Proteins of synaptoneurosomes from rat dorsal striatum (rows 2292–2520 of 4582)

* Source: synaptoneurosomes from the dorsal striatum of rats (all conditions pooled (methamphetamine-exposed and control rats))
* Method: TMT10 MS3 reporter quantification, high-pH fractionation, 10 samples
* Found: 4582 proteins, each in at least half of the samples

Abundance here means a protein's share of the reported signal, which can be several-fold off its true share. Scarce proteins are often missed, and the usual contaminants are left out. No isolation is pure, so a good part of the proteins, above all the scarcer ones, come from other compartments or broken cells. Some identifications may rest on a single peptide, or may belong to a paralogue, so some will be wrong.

Rank	Gene name	Protein name	Share (ppm)	Annotated in
2292	Ubxn6	UBX domain protein 6	100	
2293	Chrm4	Muscarinic acetylcholine receptor M4	100	cell membrane and postsynaptic cell membrane
2294	Vps16	Vacuolar protein sorting-associated protein 16 homolog	100	
2295	Mrps15	Small ribosomal subunit protein uS15m	100	mitochondrion
2296	Ttc39c	Tetratricopeptide repeat protein 39C	100	
2297	Nrbp2	Nuclear receptor binding protein 2	100	
2298	Mrpl15	Large ribosomal subunit protein uL15m	100	
2299	Rps5	Small ribosomal subunit protein uS7	100	cytoplasm and nucleus
2300	Nars2	asparagine--tRNA ligase	100	
2301	Cnbp	CCHC-type zinc finger nucleic acid binding protein	100	nucleus and cytoplasm
2302	Ap3s2	Adaptor related protein complex 3 subunit sigma 2	100	
2303	Cyb5b	Cytochrome b5 type B	100	mitochondrion
2304	Arih2	RBR-type E3 ubiquitin transferase	100	
2305	Arhgef9	Rho guanine nucleotide exchange factor 9	100	cytoplasm and postsynaptic density
2306	Cdh11	Cadherin 11	100	
2307	Mrps35	Mitochondrial ribosomal protein S35	100	
2308	Erlec1	Endoplasmic reticulum lectin	100	
2309	Sec24b	SEC24 homolog B, COPII coat complex component	100	
2310	Vim	Vimentin	100	cytoplasm and cytoskeleton
2311	Sdc4	Syndecan-4	100	membrane and secreted
2312	Dynlrb1	Dynein light chain roadblock-type 1	100	cytoplasm and cytoskeleton
2313	Fbxo3	F-box only protein 3	100	nucleus
2314	Psmb5	Proteasome subunit beta type-5	100	cytoplasm and nucleus
2315	Hecw2	HECT-type E3 ubiquitin transferase	100	
2316	Mrps6	Small ribosomal subunit protein bS6m	100	
2317	Nomo1	Nodal modulator 1	100	
2318	F8a1	40-kDa huntingtin-associated protein	100	cytoplasm and nucleus
2319	Elp1	Elongator complex protein 1	100	cytoplasm and nucleus
2320	Acss2	propionate--CoA ligase	100	
2321	Scyl2	SCY1 like pseudokinase 2	100	
2322	Shisa4	Proline rich membrane protein	100	
2323	Kcnk1	Potassium channel subfamily K member 1	100	cell membrane and recycling endosome
2324	Gsg1	Germ cell-specific gene 1 protein	100	endoplasmic reticulum
2325	Cbs	Cystathionine beta-synthase	100	cytoplasm and nucleus
2326	Zfyve1	Zinc finger FYVE-type containing 1	100	
2327	Rab13	Ras-related protein Rab-13	100	cell membrane and cytoplasmic vesicle membrane
2328	Mast3	non-specific serine/threonine protein kinase	100	
2329	Dhcr7	7-dehydrocholesterol reductase	100	endoplasmic reticulum
2330	Chmp7	Charged multivesicular body protein 7	100	
2331	Pld3	5'-3' exonuclease PLD3	100	endoplasmic reticulum and lysosome
2332	Adcy8	Adenylate cyclase type 8	100	cell membrane and cell projection
2333	Dnaja4	DnaJ (Hsp40) homolog, subfamily A, member 4	100	
2334	Ckap4	Cytoskeleton-associated protein 4	100	
2335	Cemip2	Cell migration inducing hyaluronidase 2	100	
2336	Camk1d	Calcium/calmodulin-dependent protein kinase ID	99	
2337	Arhgap26	Rho GTPase-activating protein 26	99	
2338	Gnl1	Guanine nucleotide-binding protein-like 1	99	
2339	Clstn1	Calsyntenin-1	99	postsynaptic cell membrane and endoplasmic reticulum
2340	Vps11	Vacuolar protein sorting-associated protein 11 homolog	99	
2341	Tab1	TGF-beta activated kinase 1/MAP3K7 binding protein 1	99	
2342	Psmb2	Proteasome subunit beta type-2	99	cytoplasm and nucleus
2343	Eno1-ps20	phosphopyruvate hydratase	99	
2344	Tmem63c	Osmosensitive cation channel TMEM63C	99	endoplasmic reticulum and cell membrane
2345	Tomm34	Mitochondrial import receptor subunit TOM34	99	cytoplasm and mitochondrion
2346	Mars1	Methionine--tRNA ligase, cytoplasmic	99	
2347	Nme3	Nucleoside diphosphate kinase	99	
2348	Tex2	Testis expressed 2	99	
2349	Epdr1	Mammalian ependymin-related protein 1	99	lysosome and secreted
2350	Vps45	Vacuolar protein sorting-associated protein 45	99	Golgi and endosome membrane
2351	Acat2	Acetyl-CoA acetyltransferase, cytosolic	99	cytoplasm and cytosol
2352	Gpaa1	Glycosylphosphatidylinositol anchor attachment 1	99	
2353	Bzw2	eIF5-mimic protein 1	99	cytoplasm
2354	Acadvl	Very long-chain specific acyl-CoA dehydrogenase, mitochondrial	99	mitochondrion
2355	LOC120101567	NADH dehydrogenase [ubiquinone] 1 alpha subcomplex subunit 7	99	
2356	Nqo1	NAD(P)H dehydrogenase [quinone] 1	99	cytoplasm and cytosol
2357	Shtn1	Shootin-1	98	perikaryon and cell projection
2358	Nudcd3	NudC domain containing 3	98	
2359	Rpl30	Large ribosomal subunit protein eL30	98	cytoplasm
2360	Camk4	Calcium/calmodulin-dependent protein kinase type IV	98	cytoplasm and nucleus
2361	ENSRNOG00000068816	Large ribosomal subunit protein mL50	98	
2362	Ufd1	Ubiquitin recognition factor in ER-associated degradation protein 1	98	nucleus and cytoplasm
2363	Ranbp9	RAN binding protein 9	98	
2364	Pabpc4	Polyadenylate-binding protein	98	
2365	Sh3gl3	Endophilin-A3	98	cytoplasm and early endosome membrane
2366	Snx5	Sorting nexin-5	98	endosome and early endosome
2367	Hnrnpa2b1	Heterogeneous nuclear ribonucleoproteins A2/B1	98	nucleus and cytoplasm
2368	Psd2	Pleckstrin and Sec7 domain containing 2	98	
2369	Mrps9	Mitochondrial ribosomal protein S9	98	
2370	Necab2	N-terminal EF-hand calcium-binding protein 2	97	cytoplasm and cell projection
2371	Coq3	Ubiquinone biosynthesis O-methyltransferase, mitochondrial	97	mitochondrion
2372	Akap7	A-kinase anchor protein 7 isoforms delta and gamma	97	nucleus and cytoplasm
2373	Rasa3	Ras GTPase-activating protein 3	97	
2374	Pak2	Serine/threonine-protein kinase PAK 2	97	cytoplasm and nucleus
2375	Purg	Purine-rich element binding protein G	97	
2376	Apeh	Acylamino-acid-releasing enzyme	97	cytoplasm
2377	Ralgapb	Ral GTPase-activating protein subunit beta	97	
2378	LOC100361060	60S ribosomal protein L36	97	
2379	Arfgef2	Brefeldin A-inhibited guanine nucleotide-exchange protein 2	97	cytoplasm and membrane
2380	Psmd12	Proteasome (Prosome, macropain) 26S subunit, non-ATPase, 12	97	
2381	Drg2	Developmentally regulated GTP binding protein 2	97	
2382	Trim3	Tripartite motif-containing protein 3	97	cytoplasm and early endosome
2383	M6pr	Cation-dependent mannose-6-phosphate receptor	97	lysosome
2384	Pcdh17	Protocadherin 17	97	
2385	Plppr3	Phospholipid phosphatase-related protein type 3	97	membrane
2386	Fn3krp	protein-ribulosamine 3-kinase	96	
2387	Dgkz	Diacylglycerol kinase zeta	96	nucleus and cytoplasm
2388	Snx4	Sorting nexin 4	96	
2389	Fbxl16	F-box/LRR-repeat protein 16	96	
2390	Mark3	MAP/microtubule affinity-regulating kinase 3	96	cell membrane and cell projection
2391	Ndufa6	NADH dehydrogenase [ubiquinone] 1 alpha subcomplex subunit 6	96	
2392	Dnajb1	DnaJ heat shock protein family (Hsp40) member B1	96	
2393	Zdhhc5	Palmitoyltransferase ZDHHC5	96	cell membrane
2394	Fkbp5	peptidylprolyl isomerase	96	
2395	Emc4	ER membrane protein complex subunit 4	96	
2396	Upf1	UPF1, RNA helicase and ATPase	96	
2397	Snx2	Sorting nexin-2	96	
2398	Ppp1r12c	Protein phosphatase 1 regulatory subunit	96	
2399	Rftn2	Raftlin family member 2	96	
2400	Pdcd5	Programmed cell death 5	96	
2401	Shank1	SH3 and multiple ankyrin repeat domains protein 1	96	cytoplasm and synapse
2402	Galns	N-acetylgalactosamine-6-sulfatase	96	lysosome
2403	Asic1	Acid-sensing ion channel 1	96	cell membrane and postsynaptic cell membrane
2404	Slc12a9	Solute carrier family 12 member 9	96	cell membrane and lysosome
2405	Flrt3	Leucine-rich repeat transmembrane protein FLRT3	96	cell membrane and presynaptic cell membrane
2406	Ppme1	Protein phosphatase methylesterase 1	96	
2407	Spart	Spartin	95	
2408	Dcun1d3	DCN1-like protein 3	95	cell membrane and cytoplasm
2409	Mme	Neprilysin	95	cell membrane
2410	Slc7a4	Solute carrier family 7, member 4	95	
2411	Kcnj4	Inward rectifier potassium channel 4	95	cell membrane and cytoplasmic vesicle membrane
2412	Ccdc177	Coiled-coil domain containing 177	95	
2413	Mrpl18	Mitochondrial ribosomal protein L18	95	
2414	Vps52	Vacuolar protein sorting-associated protein 52 homolog	95	Golgi and endosome membrane
2415	Pcsk2	Neuroendocrine convertase 2	95	cytoplasmic vesicle and secretory vesicle
2416	Fhl1	Four and a half LIM domains protein 1	95	cytoplasm
2417	Rrm2b	Ribonucleotide reductase regulatory TP53 inducible subunit M2B	95	
2418	Agpat4	1-acyl-sn-glycerol-3-phosphate acyltransferase delta	95	endoplasmic reticulum
2419	Pde6d	Retinal rod rhodopsin-sensitive cGMP 3',5'-cyclic phosphodiesterase subunit delta	95	
2420	Commd8	COMM domain containing 8	95	
2421	Asl	Argininosuccinate lyase	95	
2422	Chmp2b	Charged multivesicular body protein 2B	95	
2423	Prepl	Prolyl endopeptidase-like	95	cytoplasm and cytosol
2424	Tph2	Tryptophan 5-hydroxylase 2	95	
2425	Snta1	Syntrophin, alpha 1	94	
2426	Rabggta	Geranylgeranyl transferase type-2 subunit alpha	94	
2427	Tamm41	Phosphatidate cytidylyltransferase, mitochondrial	94	mitochondrion
2428	RGD1306556	RIKEN cDNA 2900026A02 gene	94	
2429	Pitpnm2	Phosphatidylinositol transfer protein, membrane-associated 2	94	
2430	Eif3a	Eukaryotic translation initiation factor 3 subunit A	94	cytoplasm
2431	Plscr3	Phospholipid scramblase 3	94	mitochondrion and nucleus
2432	LOC100361008	Cytochrome c oxidase subunit 5A, mitochondrial	94	
2433	Kif3a	Kinesin-like protein	94	
2434	Adh5	Alcohol dehydrogenase class-3	94	cytoplasm
2435	Cpne4	Copine 4	94	
2436	Mtfr1l	Mitochondrial fission regulator 1-like	94	mitochondrion
2437	Acox1	Peroxisomal acyl-coenzyme A oxidase 1	94	peroxisome
2438	Fkbp8	Peptidyl-prolyl cis-trans isomerase FKBP8	94	mitochondrion
2439	LOC100362479	Ribosomal protein L15	94	
2440	Psma2	Proteasome subunit alpha type-2	94	cytoplasm and nucleus
2441	Scn3b	Sodium channel regulatory subunit beta-3	94	cell membrane
2442	Prmt1	Protein arginine N-methyltransferase 1	94	nucleus and nucleoplasm
2443	Manf	Mesencephalic astrocyte-derived neurotrophic factor	94	secreted and endoplasmic reticulum
2444	Lrrc8b	Leucine rich repeat containing 8 VRAC subunit B	93	
2445	Pon2	Serum paraoxonase/arylesterase 2	93	membrane
2446	Eif2b5	Translation initiation factor eIF2B subunit epsilon	93	cytoplasm and cytosol
2447	Dmd	Dystrophin	93	cell membrane and sarcolemma
2448	Rab1b	Ras-related protein Rab-1B	93	cytoplasm and membrane
2449	Enpp5	Ectonucleotide pyrophosphatase/phosphodiesterase family member 5	93	membrane
2450	Stk11	Serine/threonine-protein kinase STK11	93	nucleus and cytoplasm
2451	Plcd1	1-phosphatidylinositol 4,5-bisphosphate phosphodiesterase delta-1	93	
2452	Ppp6c	Serine/threonine-protein phosphatase 6 catalytic subunit	93	mitochondrion and cytoplasm
2453	Mark1	Serine/threonine-protein kinase MARK1	93	cell membrane and cytoplasm
2454	Kctd12	Potassium channel tetramerization domain containing 12	93	
2455	Armt1	Damage-control phosphatase ARMT1	93	
2456	Grik2	Glutamate receptor ionotropic, kainate 2	93	cell membrane and postsynaptic cell membrane
2457	Dctn3	Dynactin subunit 3	93	
2458	Pgm2l1	Phosphoglucomutase 2-like 1	93	
2459	Lrrtm3	Leucine-rich repeat transmembrane neuronal protein 3	92	cell membrane and postsynaptic cell membrane
2460	Pfdn5	Prefoldin subunit 5	92	
2461	Plcd3	Phosphoinositide phospholipase C	92	
2462	Mark2	Serine/threonine-protein kinase MARK2	92	cell membrane and lateral cell membrane
2463	Deptor	DEP domain containing MTOR-interacting protein	92	
2464	Shc3	SHC-transforming protein 3	92	
2465	Itm2c	Integral membrane protein 2C	92	lysosome and cell membrane
2466	Asphd2	Aspartate beta-hydroxylase domain-containing protein 2	92	membrane
2467	Eif3d	Eukaryotic translation initiation factor 3 subunit D	92	cytoplasm
2468	Nfs1	Cysteine desulfurase	92	mitochondrion and cytoplasm
2469	Rab4b	Ras-related protein Rab-4B	92	cell membrane and early endosome membrane
2470	Ptma	Prothymosin alpha	92	nucleus
2471	Elp2	Elongator complex protein 2	92	cytoplasm and nucleus
2472	Prkag2	Protein kinase AMP-activated non-catalytic subunit gamma 2	92	
2473	Dmxl1	Dmx-like 1	92	
2474	Ergic1	Endoplasmic reticulum-Golgi intermediate compartment protein	92	
2475	Ppp6r2	Protein phosphatase 6, regulatory subunit 2	92	
2476	Rbks	Ribokinase	92	
2477	Rab21	Ras-related protein Rab-21	92	endoplasmic reticulum and Golgi
2478	Mt-nd3	NADH-ubiquinone oxidoreductase chain 3	92	mitochondrion
2479	Srp54	Signal recognition particle subunit SRP54	92	nucleus and cytoplasm
2480	Ccs	Copper chaperone for superoxide dismutase	92	cytoplasm
2481	Lcp1	Lymphocyte cytosolic protein 1	92	
2482	Cat	Catalase	91	peroxisome
2483	Rab11fip5	RAB11 family interacting protein 5	91	
2484	Enah	ENAH, actin regulator	91	
2485	Ptprf	Receptor-type tyrosine-protein phosphatase F	91	membrane
2486	Mindy2	Ubiquitin carboxyl-terminal hydrolase	91	
2487	Erh	Enhancer of rudimentary homolog	91	
2488	Tbk1	TANK-binding kinase 1	91	
2489	Insr	Insulin receptor	91	cell membrane and late endosome
2490	Tnpo3	Transportin 3	91	
2491	Pnpla6	Patatin-like phospholipase domain containing 6	91	
2492	Syt6	Synaptotagmin-6	91	cytoplasmic vesicle and secretory vesicle
2493	Larp1	La ribonucleoprotein 1, translational regulator	91	
2494	Mapkap1	Target of rapamycin complex 2 subunit MAPKAP1	91	cell membrane and endoplasmic reticulum
2495	Mto1	Protein MTO1 homolog, mitochondrial	90	
2496	Nub1	Negative regulator of ubiquitin-like proteins 1	90	
2497	Lrrc8c	Volume-regulated anion channel subunit LRRC8C	90	cell membrane and endoplasmic reticulum
2498	Slc35g2	Solute carrier family 35 member G2	90	cell membrane and cytoplasmic vesicle
2499	Mgrn1	E3 ubiquitin-protein ligase MGRN1	90	cytoplasm and cytosol
2500	Mrpl48	Mitochondrial ribosomal protein L48	90	
2501	Mlc1	Modulator of VRAC current 1	90	
2502	Mal2	MAL2A	90	
2503	Eml4	EMAP like 4	90	
2504	Nedd4	E3 ubiquitin-protein ligase NEDD4	90	cytoplasm and nucleus
2505	Nenf	Neudesin	90	secreted and extracellular space
2506	Sec11a	Signal peptidase complex catalytic subunit SEC11A	90	endoplasmic reticulum
2507	Abca8a	ATP-binding cassette, subfamily A (ABC1), member 8a	90	
2508	Xkr7	XK-related protein 7	90	cell membrane
2509	Tbck	TBC1 domain containing kinase	90	
2510	Ptk2b	Protein-tyrosine kinase 2-beta	90	cytoplasm and perinuclear region
2511	Anks1a	Ankyrin repeat and sterile alpha motif domain containing 1A	90	
2512	Pik3r1	Phosphatidylinositol 3-kinase regulatory subunit alpha	90	
2513	Pcbd1	Pterin-4-alpha-carbinolamine dehydratase	89	cytoplasm and nucleus
2514	Cpd	Carboxypeptidase D	89	cell membrane and nucleus
2515	Sult4a1	Sulfotransferase 4A1	89	cytoplasm
2516	Tbcel	Tubulin-specific chaperone cofactor E-like protein	89	cytoplasm and cytoskeleton
2517	Ccdc47	PAT complex subunit CCDC47	89	endoplasmic reticulum and rough endoplasmic reticulum membrane
2518	Capza1	F-actin-capping protein subunit alpha-1	89	cytoplasm and cytoskeleton
2519	Nisch	Nischarin	89	cell membrane and cytoplasm
2520	Pdap1	28 kDa heat- and acid-stable phosphoprotein	89	